## Danio rerio pgm1 (Phosphoglucomutase-1) [Q7SXW7]

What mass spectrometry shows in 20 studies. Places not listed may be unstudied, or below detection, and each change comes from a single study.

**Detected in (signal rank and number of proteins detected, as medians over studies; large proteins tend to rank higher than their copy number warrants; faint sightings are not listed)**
- liver | #84 of 3000 (2 studies, 65 to 100)
- ventricle | #140 of 5000 (1 study)
- atrium | #180 of 5300 (1 study)
- eye | #240 of 2700 (1 study)
- gut | #120 of 480 (1 study)
- heart | #210 of 1200 (1 study)
- sperm | #460 of 4700 (1 study)
- heart ventricle | #150 of 440 (1 study)
- gastrointestinal tract | #310 of 1700 (1 study)
- heart atrium | #230 of 830 (1 study)
- embryo | #260 of 1000 (2 studies, 230 to 300)
- larva | #530 of 3700 (2 studies, 320 to 740)
- larval trunk | #730 of 5700 (1 study)
- testis | #360 of 1100 (1 study)
- medulla oblongata | #360 of 580 (1 study)
- telencephalon | #490 of 700 (1 study)
- endothelial cells | #970 of 2000 (1 study)
- PAC2 cells | #2300 of 6400 (1 study)

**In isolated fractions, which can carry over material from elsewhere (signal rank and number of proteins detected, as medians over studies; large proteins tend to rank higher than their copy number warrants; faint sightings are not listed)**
- lens, cortex | #390 of 1600 (1 study)
- skeletal muscle, mitochondria | #320 of 1100 (1 study)

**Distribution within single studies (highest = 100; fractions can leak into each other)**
- fractions of heart ventricle: whole 100, half-decellularized extracellular matrix 31, decellularized extracellular matrix 25

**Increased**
- zebrafish PAC2 embryonic cell line cultured cells | day 28 (late stationary phase) vs day 4 (early exponential phase) | 2x (n=3)
- zebrafish PAC2 embryonic cell line cultured cells | day 18 (early stationary phase) vs day 7 (mid-exponential phase) | 1.9x (n=3)